## Proteome changes after Tmed6 knockdown in mouse MIN6 pancreatic beta-cells

TMED6 is a transmembrane p24 trafficking protein that works at the ER–Golgi interface, and the study identifies it as a target gene of the transcription factor HNF1α in beta-cells. Loss of HNF1α causes the diabetes form MODY3. Whole-cell proteomes of MIN6 beta-cells with Tmed6 knocked down were compared with cells carrying a control knockdown construct. The authors propose that TMED6 supports beta-cell proliferation by limiting proteasomal degradation of the Golgi protein GOLGA2.

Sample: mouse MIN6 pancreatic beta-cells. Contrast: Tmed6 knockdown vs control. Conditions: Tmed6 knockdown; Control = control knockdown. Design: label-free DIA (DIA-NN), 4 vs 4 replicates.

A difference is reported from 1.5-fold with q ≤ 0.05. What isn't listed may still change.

Of 8300 proteins tested, 78 were higher and 161 lower in “Tmed6 knockdown” than in “Control”.

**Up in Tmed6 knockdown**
Sh3bp1 (SH3 domain-binding protein 1): 6.2x, 4/4 agree; Fndc1 (Fibronectin type III domain containing 1): 2.6x, 4/4 agree; Ranbp17 (Ran-binding protein 17): 2.6x, 3/3 agree; Vcpkmt (Protein N-lysine methyltransferase METTL21D): 2.4x, 4/4 agree; Mt2 (Metallothionein-2): 2.4x, 4/4 agree; Ugt1a7 (UDP-glucuronosyltransferase 1A7): 2.4x, 4/4 agree; Atp1a3 (Sodium/potassium-transporting ATPase subunit alpha-3): 2.4x, 4/4 agree; Lin37 (Protein lin-37 homolog): 2.3x, 4/4 agree.
Stk39 (STE20/SPS1-related proline-alanine-rich protein kinase): 2.3x, 4/4 agree; Klhl4 (Kelch-like 4): 2.2x, 4/4 agree; Hk1 (Hexokinase-1): 2.2x, 4/4 agree; Aatk (Serine/threonine-protein kinase LMTK1): 2.1x, 4/4 agree; Cep20 (Centrosomal protein 20): 2.1x, 4/4 agree; Cyp2d22 (Cytochrome P450): 2x, 4/4 agree; Pycard (Apoptosis-associated speck-like protein containing a CARD): 1.9x, 4/4 agree; Cdkn2aipnl (CDKN2AIP N-terminal-like protein): 1.9x, 4/4 agree.
Lrrc15 (Leucine-rich repeat-containing protein 15): 1.9x, 4/4 agree; Dock10 (Dedicator of cytokinesis protein 10): 1.9x, 4/4 agree; Dusp4 (Dual specificity protein phosphatase 4): 1.8x, 4/4 agree; Ttc9 (Tetratricopeptide repeat protein 9A): 1.8x, 4/4 agree; Fbln5 (Fibulin-5): 1.8x, 4/4 agree; Rbl1 (Retinoblastoma-like protein 1): 1.8x, 4/4 agree; Mpc1 (Mitochondrial pyruvate carrier 1): 1.8x, 3/3 agree; Taf8 (Transcription initiation factor TFIID subunit 8): 1.8x, 4/4 agree.
Q9CR55 (UPF0547 protein C16orf87 homolog): 1.8x, 2/2 agree; Gk5 (Glycerol kinase 5): 1.8x, 4/4 agree; Acot5 (Acyl-coenzyme A thioesterase 5): 1.8x, 4/4 agree; Cryba2 (Beta-crystallin A2): 1.8x, 4/4 agree; Gsto1 (Glutathione S-transferase omega-1): 1.8x, 4/4 agree; Dpp10 (Inactive dipeptidyl peptidase 10): 1.7x, 4/4 agree; Sh3pxd2b (SH3 and PX domain-containing protein 2B): 1.7x, 4/4 agree; Rsu1 (Ras suppressor protein 1): 1.7x, 4/4 agree.
Ppp4r4 (Serine/threonine-protein phosphatase 4 regulatory subunit 4): 1.7x, 4/4 agree; Dync1i1 (Cytoplasmic dynein 1 intermediate chain 1): 1.7x, 4/4 agree; Cebpzos (Protein CEBPZOS): 1.7x, 4/4 agree; P3h2 (Prolyl 3-hydroxylase 2): 1.7x, 4/4 agree; Afap1 (Actin filament-associated protein 1): 1.7x, 4/4 agree; Parp3 (Protein mono-ADP-ribosyltransferase PARP3): 1.7x, 4/4 agree; Meis3 (Homeobox protein Meis3): 1.7x, 4/4 agree; Arhgef40 (Rho guanine nucleotide exchange factor 40): 1.7x, 4/4 agree.
Arid5b (AT-rich interactive domain-containing protein 5B): 1.7x, 2/2 agree; Sgk3 (Serine/threonine-protein kinase Sgk3): 1.7x, 4/4 agree; Shisa2 (Protein shisa-2 homolog): 1.7x, 4/4 agree; Rap1gds1 (Rap1 GTPase-GDP dissociation stimulator 1): 1.6x, 4/4 agree; Dnm3 (Dynamin-3): 1.6x, 4/4 agree; Hdac5 (Histone deacetylase 5): 1.6x, 4/4 agree; Ogfod2 (2-oxoglutarate and iron-dependent oxygenase domain-containing protein 2): 1.6x, 4/4 agree; Renbp (N-acylglucosamine 2-epimerase): 1.6x, 4/4 agree.
Rem2 (GTP-binding protein REM 2): 1.6x, 4/4 agree; Cfl2 (Cofilin-2): 1.6x, 4/4 agree; Camk4 (Calcium/calmodulin-dependent protein kinase IV): 1.6x, 4/4 agree; Chm (Rab proteins geranylgeranyltransferase component A 1): 1.6x, 4/4 agree; Tln2 (Talin 2): 1.6x, 4/4 agree; Prkaa2 (5'-AMP-activated protein kinase catalytic subunit alpha-2): 1.6x, 4/4 agree; Slc38a5 (Sodium-coupled neutral amino acid transporter 5): 1.6x, 4/4 agree; Rasd2 (GTP-binding protein Rhes): 1.6x, 4/4 agree.
Akap12 (A-kinase anchor protein 12): 1.6x, 4/4 agree; Shmt1 (Serine hydroxymethyltransferase, cytosolic): 1.6x, 4/4 agree; Dcaf17 (DDB1- and CUL4-associated factor 17): 1.6x, 4/4 agree; Dock5 (Dedicator of cytokinesis protein 5): 1.6x, 4/4 agree; Tmem143 (Transmembrane protein 143): 1.6x, 4/4 agree; Slc37a2 (Glucose-6-phosphate exchanger SLC37A2): 1.6x, 4/4 agree; Zfp738 (Zinc finger protein 738): 1.6x, 4/4 agree; Tom1l1 (TOM1-like protein 1): 1.6x, 4/4 agree.
Adamts17 (ADAM metallopeptidase with thrombospondin type 1 motif 17): 1.6x, 4/4 agree; Rnpepl1 (Aminopeptidase RNPEPL1): 1.6x, 4/4 agree; Dusp15 (Dual specificity protein phosphatase 15): 1.6x, 4/4 agree; Btbd10 (BTB/POZ domain-containing protein 10): 1.5x, 2/2 agree; Yod1 (Ubiquitin thioesterase OTU1): 1.5x, 4/4 agree; Greb1l (GREB1-like protein): 1.5x, 3/3 agree; Mlkl (Mixed lineage kinase domain-like protein): 1.5x, 4/4 agree; Nadsyn1 (Glutamine-dependent NAD(+) synthetase): 1.5x, 4/4 agree.
Pkia (cAMP-dependent protein kinase inhibitor alpha): 1.5x, 4/4 agree; Fn1 (Fibronectin): 1.5x, 4/4 agree; Dcxr (L-xylulose reductase): 1.5x, 4/4 agree; Ulk1 (Serine/threonine-protein kinase ULK1): 1.5x, 4/4 agree.

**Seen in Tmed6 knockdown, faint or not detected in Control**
Anks1b (Ankyrin repeat and sterile alpha motif domain-containing protein 1B): 4/4 replicates; Inf2 (Inverted formin, FH2 and WH2 domain containing): 4/4 replicates.

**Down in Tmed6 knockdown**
Ak4 (Adenylate kinase 4, mitochondrial): 5.9x, 4/4 agree; Ldha (L-lactate dehydrogenase A chain): 4.5x, 4/4 agree; Apoe (Apolipoprotein E): 4.3x, 3/3 agree; Fam151a (Protein FAM151A): 4x, 4/4 agree; Ins1 (Insulin-1): 3.1x, 4/4 agree; Ca15 (Carbonic anhydrase 15): 2.9x, 3/3 agree; Tgfb2 (Transforming growth factor beta-2 proprotein): 2.6x, 2/2 agree; Smim11 (Small integral membrane protein 11): 2.6x, 4/4 agree; Cst6 (Cystatin E/M): 2.5x, 3/3 agree; Sult1d1 (Sulfotransferase 1 family member D1): 2.5x, 4/4 agree; Cntln (Centlein): 2.4x, 4/4 agree; Slc16a3 (Monocarboxylate transporter 4): 2.4x, 4/4 agree; Ecm1 (Extracellular matrix protein 1): 2.3x, 4/4 agree; Ypel5 (Protein yippee-like 5): 2.3x, 4/4 agree.
Ca8 (Carbonic anhydrase-related protein): 2.3x, 4/4 agree; Tgm2 (Protein-glutamine gamma-glutamyltransferase 2): 2.3x, 4/4 agree; Sct (Secretin): 2.3x, 4/4 agree; Dlk1 (Protein delta homolog 1): 2.2x, 4/4 agree; Lgals2 (Galectin-2): 2.2x, 4/4 agree; Cbx2 (Chromobox protein homolog 2): 2.1x, 2/2 agree; Nrp1 (Neuropilin-1): 2.1x, 4/4 agree; Fancl (E3 ubiquitin-protein ligase FANCL): 2.1x, 3/3 agree; Serpinb1a (Leukocyte elastase inhibitor A): 2.1x, 4/4 agree; Pdk1 ([Pyruvate dehydrogenase (acetyl-transferring)] kinase isozyme 1, mitochondrial): 2.1x, 4/4 agree; Rcc1 (Regulator of chromosome condensation): 2.1x, 4/4 agree; Agt (Angiotensinogen): 2x, 4/4 agree; Cdhr5 (Cadherin-related family member 5): 2x, 2/2 agree; Galnt18 (Polypeptide N-acetylgalactosaminyltransferase 18): 2x, 4/4 agree.
Kctd16 (BTB/POZ domain-containing protein KCTD16): 2x, 4/4 agree; Actn3 (Alpha-actinin-3): 2x, 4/4 agree; Mppe1 (Metallophosphoesterase 1): 2x, 4/4 agree; Ap1ar (AP1AR): 1.9x, 4/4 agree; Rcn1 (Reticulocalbin-1): 1.9x, 4/4 agree; Abcd2 (ATP-binding cassette sub-family D member 2): 1.9x, 3/3 agree; Plekhh2 (Pleckstrin homology domain-containing family H member 2): 1.9x, 4/4 agree; Ddrgk1 (DDRGK domain-containing protein 1): 1.9x, 4/4 agree; Cemip (Cell migration-inducing and hyaluronan-binding protein): 1.9x, 4/4 agree; Pdzk1ip1 (PDZK1-interacting protein 1): 1.9x, 4/4 agree; Cltrn (Collectrin): 1.9x, 4/4 agree; Atp1b2 (Sodium/potassium-transporting ATPase subunit beta-2): 1.9x, 4/4 agree; Eeig1 (Early estrogen-induced gene 1 protein): 1.9x, 4/4 agree; Fam162a (Protein FAM162A): 1.9x, 4/4 agree.
Csnk1e (Casein kinase I isoform epsilon): 1.9x, 4/4 agree; Moxd1 (DBH-like monooxygenase protein 1): 1.9x, 4/4 agree; Mavs (Mitochondrial antiviral-signaling protein): 1.9x, 4/4 agree; Gys1 (Glycogen [starch] synthase, muscle): 1.9x, 4/4 agree; Tedc2 (Tubulin epsilon and delta complex protein 2): 1.8x, 3/3 agree; Gimap8 (GTPase IMAP family member 8): 1.8x, 4/4 agree; Cartpt (Cocaine- and amphetamine-regulated transcript protein): 1.8x, 4/4 agree; Nat14 (Probable N-acetyltransferase 14): 1.8x, 4/4 agree; Cep44 (Centrosomal protein of 44 kDa): 1.8x, 3/3 agree; Casr (Extracellular calcium-sensing receptor): 1.8x, 4/4 agree; Clu (Clusterin): 1.8x, 4/4 agree; Mfge8 (Lactadherin): 1.8x, 4/4 agree; Anks4b (Ankyrin repeat and SAM domain-containing protein 4B): 1.8x, 4/4 agree; Slc12a7 (Solute carrier family 12 member 7): 1.8x, 4/4 agree.
B3gnt7 (UDP-GlcNAc:betaGal beta-1,3-N-acetylglucosaminyltransferase 7): 1.8x, 4/4 agree; Kcnd1 (A-type voltage-gated potassium channel KCND1): 1.8x, 4/4 agree; Bnip3 (BCL2/adenovirus E1B 19 kDa protein-interacting protein 3): 1.8x, 4/4 agree; Srl (Sarcalumenin): 1.8x, 4/4 agree; Enpep (Glutamyl aminopeptidase): 1.7x, 4/4 agree; Plpp3 (Phospholipid phosphatase 3): 1.7x, 2/2 agree; H2-Q2 (Histocompatibility 2, Q region locus 2): 1.7x, 3/3 agree; Rcn3 (Reticulocalbin-3): 1.7x, 4/4 agree; Scg5 (Neuroendocrine protein 7B2): 1.7x, 4/4 agree; Bhlha15 (Class A basic helix-loop-helix protein 15): 1.7x, 4/4 agree; Ficd (Protein adenylyltransferase FICD): 1.7x, 4/4 agree; Fkbp14 (Peptidyl-prolyl cis-trans isomerase FKBP14): 1.7x, 4/4 agree; Nnt (NAD(P) transhydrogenase, mitochondrial): 1.7x, 4/4 agree; Lrig2 (Leucine-rich repeats and immunoglobulin-like domains protein 2): 1.7x, 4/4 agree.
Clxn (Calaxin): 1.7x, 4/4 agree; Fstl5 (Follistatin-related protein 5): 1.7x, 4/4 agree; Coq7 (NADPH-dependent 3-demethoxyubiquinone 3-hydroxylase, mitochondrial): 1.7x, 4/4 agree; Ttll5 (Tubulin polyglutamylase TTLL5): 1.7x, 4/4 agree; Sema3c (Semaphorin-3C): 1.7x, 4/4 agree; Pptc7 (Protein phosphatase PTC7 homolog): 1.7x, 4/4 agree; Vps9d1 (VPS9 domain-containing protein 1): 1.7x, 4/4 agree; Syt1 (Synaptotagmin-1): 1.7x, 4/4 agree; Gprin3 (G protein-regulated inducer of neurite outgrowth 3): 1.7x, 4/4 agree; Dennd2d (DENN domain-containing protein 2D): 1.7x, 4/4 agree; Cntfr (Ciliary neurotrophic factor receptor subunit alpha): 1.7x, 4/4 agree; Lgi1 (Leucine-rich glioma-inactivated protein 1): 1.7x, 4/4 agree; Tmem104 (Transmembrane protein 104): 1.7x, 4/4 agree; Slc25a14 (Brain mitochondrial carrier protein 1): 1.6x, 4/4 agree.
Aass (Alpha-aminoadipic semialdehyde synthase, mitochondrial): 1.6x, 4/4 agree; Polr2d (DNA-directed RNA polymerase II subunit RPB4): 1.6x, 4/4 agree; Sema3g (Semaphorin-3G): 1.6x, 4/4 agree; Cd200 (OX-2 membrane glycoprotein): 1.6x, 4/4 agree; Cdhr2 (Cadherin-related family member 2): 1.6x, 4/4 agree; Acp2 (Lysosomal acid phosphatase): 1.6x, 4/4 agree; Trim8 (E3 ubiquitin-protein ligase TRIM8): 1.6x, 4/4 agree; Nfix (Nuclear factor 1 X-type): 1.6x, 4/4 agree; Cgref1 (Cell growth regulator with EF hand domain protein 1): 1.6x, 4/4 agree; Ybx2 (Y box protein 2): 1.6x, 4/4 agree; Syt14 (Synaptotagmin-14): 1.6x, 4/4 agree; Klhl14 (Kelch-like protein 14): 1.6x, 4/4 agree; Pdik1l (Serine/threonine-protein kinase PDIK1L): 1.6x, 2/2 agree; Hapln4 (Hyaluronan and proteoglycan link protein 4): 1.6x, 4/4 agree.
Shf (Src homology 2 domain containing F): 1.6x, 4/4 agree; Ano9 (Anoctamin-9): 1.6x, 4/4 agree; Q9D8L0 (Uncharacterized protein C11orf52 homolog): 1.6x, 4/4 agree; Abhd2 (Monoacylglycerol lipase ABHD2): 1.6x, 4/4 agree; Tbc1d12 (TBC1 domain family member 12): 1.6x, 4/4 agree; Arsk (Arylsulfatase K): 1.6x, 4/4 agree; Sdk2 (Protein sidekick-2): 1.6x, 4/4 agree; Angel1 (Protein angel homolog 1): 1.6x, 4/4 agree; Rab19 (Ras-related protein Rab-19): 1.6x, 4/4 agree; Hpca (Neuron-specific calcium-binding protein hippocalcin): 1.6x, 4/4 agree; Cnnm1 (Metal transporter CNNM1): 1.6x, 2/2 agree; Sv2b (Synaptic vesicle glycoprotein 2B): 1.6x, 4/4 agree; Pfkl (ATP-dependent 6-phosphofructokinase, liver type): 1.6x, 4/4 agree; Kiaa0319 (Dyslexia-associated protein KIAA0319 homolog): 1.6x, 4/4 agree.
Limd2 (LIM domain-containing protein 2): 1.6x, 4/4 agree; Ccnc (Cyclin-C): 1.6x, 4/4 agree; Dnajc5 (DnaJ homolog subfamily C member 5): 1.6x, 4/4 agree; P4ha2 (Prolyl 4-hydroxylase subunit alpha-2): 1.6x, 4/4 agree; B2m (Beta-2-microglobulin): 1.6x, 4/4 agree; Gsdmd (Gasdermin-D): 1.6x, 4/4 agree; Celsr1 (Cadherin EGF LAG seven-pass G-type receptor 1): 1.6x, 4/4 agree; Coq6 (Ubiquinone biosynthesis monooxygenase COQ6, mitochondrial): 1.6x, 4/4 agree; Lgals12 (Galectin-12): 1.6x, 4/4 agree; Pam (Peptidyl-glycine alpha-amidating monooxygenase): 1.6x, 4/4 agree; Q91WE4 (UPF0729 protein C18orf32 homolog): 1.6x, 2/2 agree; Rhox4b (Reproductive homeobox 4F): 1.6x, 4/4 agree; Cox17 (Cytochrome c oxidase copper chaperone): 1.6x, 4/4 agree; B4galt7 (Beta-1,4-galactosyltransferase 7): 1.6x, 4/4 agree.
Npdc1 (Neural proliferation differentiation and control protein 1): 1.6x, 4/4 agree; Steap2 (Metalloreductase STEAP2): 1.6x, 4/4 agree; Entpd6 (Ectonucleoside triphosphate diphosphohydrolase 6): 1.6x, 4/4 agree; Pcsk1n (ProSAAS): 1.6x, 4/4 agree; B4galt1 (Beta-1,4-galactosyltransferase 1): 1.6x, 4/4 agree; Nat8f1 (N-acetyltransferase 8F1): 1.6x, 4/4 agree; Ins2 (Insulin II): 1.5x, 4/4 agree; Itga6 (Integrin alpha-6): 1.5x, 4/4 agree; Scml4 (Sex comb on midleg-like protein 4): 1.5x, 4/4 agree; Man2b1 (Lysosomal alpha-mannosidase): 1.5x, 4/4 agree; Sult2b1 (Sulfotransferase 2B1): 1.5x, 4/4 agree; Coq5 (2-methoxy-6-polyprenyl-1,4-benzoquinol methylase, mitochondrial): 1.5x, 4/4 agree; Slc30a7 (Zinc transporter 7): 1.5x, 4/4 agree; Npnt (Nephronectin): 1.5x, 4/4 agree.
Fam185a (Protein FAM185A): 1.5x, 4/4 agree; Acox1 (Peroxisomal acyl-coenzyme A oxidase 1): 1.5x, 4/4 agree; Igf2 (Insulin-like growth factor 2): 1.5x, 4/4 agree; Pttg1ip (Pituitary tumor-transforming gene 1 protein-interacting protein): 1.5x, 4/4 agree; Dguok (Deoxyguanosine kinase, mitochondrial): 1.5x, 4/4 agree; Slc7a8 (Large neutral amino acids transporter small subunit 2): 1.5x, 4/4 agree; Hgfac (Hepatocyte growth factor activator serine protease): 1.5x, 4/4 agree; Coq3 (Ubiquinone biosynthesis O-methyltransferase, mitochondrial): 1.5x, 4/4 agree; Adamts4 (A disintegrin and metalloproteinase with thrombospondin motifs 4): 1.5x, 4/4 agree; Aebp1 (Adipocyte enhancer-binding protein 1): 1.5x, 4/4 agree; Hpse (Heparanase): 1.5x, 4/4 agree; Ostc (Oligosaccharyltransferase complex subunit OSTC): 1.5x, 4/4 agree; Adgrg1 (Adhesion G-protein coupled receptor G1): 1.5x, 4/4 agree; Ppp1r15b (Protein phosphatase 1 regulatory subunit 15B): 1.5x, 4/4 agree.
Cds1 (Phosphatidate cytidylyltransferase 1): 1.5x, 4/4 agree; Tmprss2 (Transmembrane protease serine 2): 1.5x, 4/4 agree; Rbfox2 (RNA binding protein fox-1 homolog 2): 1.5x, 4/4 agree; Scgn (Secretagogin): 1.5x, 4/4 agree; Hvcn1 (Voltage-gated hydrogen channel 1): 1.5x, 4/4 agree; Enpp3 (Ectonucleotide pyrophosphatase/phosphodiesterase family member 3): 1.5x, 4/4 agree; Epcam (Epithelial cell adhesion molecule): 1.5x, 4/4 agree.

Several of the most decreased proteins are classic hypoxia- and HIF-responsive glycolytic genes: adenylate kinase 4, lactate dehydrogenase A, the lactate exporter MCT4 (Slc16a3) and pyruvate dehydrogenase kinase 1. Insulin-1 is also lower. The study reports that the knockdown cells grow more slowly, so part of this glycolytic signature could reflect differences in culture density rather than a direct effect of TMED6.